## GSK3B Glycogen synthase kinase-3 beta in Macaca mulatta [H9EPM1]

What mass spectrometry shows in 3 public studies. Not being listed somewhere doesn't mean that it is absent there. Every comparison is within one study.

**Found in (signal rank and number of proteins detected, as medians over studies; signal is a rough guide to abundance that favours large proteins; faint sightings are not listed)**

superior temporal gyrus  rank 950 of 6000 (1 study)
supramarginal gyrus  rank 1000 of 6200 (1 study)
hippocampus  rank 1200 of 5800 (1 study)
hypothalamus  rank 1300 of 6100 (1 study)
frontal pole  rank 1400 of 6000 (1 study)
entorhinal cortex  rank 740 of 1300 (1 study)
aortic arch  rank 1700 of 4800 (1 study)
seminal plasma  rank 1100 of 1600 (1 study)
ileocecum  rank 2200 of 5300 (1 study)
duodenum  rank 2400 of 5900 (1 study)
cecum  rank 2500 of 6500 (1 study)
pituitary gland  rank 2700 of 7200 (1 study)
spleen  rank 2600 of 6400 (1 study)
lung  rank 2700 of 6200 (1 study)
fallopian tube  rank 2900 of 6400 (1 study)
adrenal gland  rank 3300 of 7100 (1 study)
kidney  rank 3400 of 5900 (1 study)
uterus  rank 3100 of 4800 (1 study)
carotid artery  rank 3000 of 4500 (1 study)
thymus  rank 4100 of 6800 (1 study)
stomach  rank 4500 of 6600 (1 study)